Gallus gallus ZGPAT – Zinc finger CCCH-type with G patch domain-containing protein

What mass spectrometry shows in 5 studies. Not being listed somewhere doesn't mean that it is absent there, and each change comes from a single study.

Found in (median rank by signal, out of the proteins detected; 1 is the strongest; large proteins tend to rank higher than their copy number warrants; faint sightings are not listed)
- DT40 cells	#2600 of 6100 (1 study)
- bursa of Fabricius (Gallus gallus with Reticuloendotheliosis virus)	#2700 of 5600 (1 study)
- midbrain	#3800 of 5800 (1 study)

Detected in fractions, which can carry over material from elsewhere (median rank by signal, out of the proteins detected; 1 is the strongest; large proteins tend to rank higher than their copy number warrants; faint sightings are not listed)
- DT40 cells, chromatin	#1600 of 5700 (1 study)

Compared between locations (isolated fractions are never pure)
- migrasomes (collagen) vs cell body — Gallus gallus embryo cells — 1.7× lower (n=3)
- migrasomes (trypsin) vs cell body — Gallus gallus embryo cells — 1.9× lower (n=2)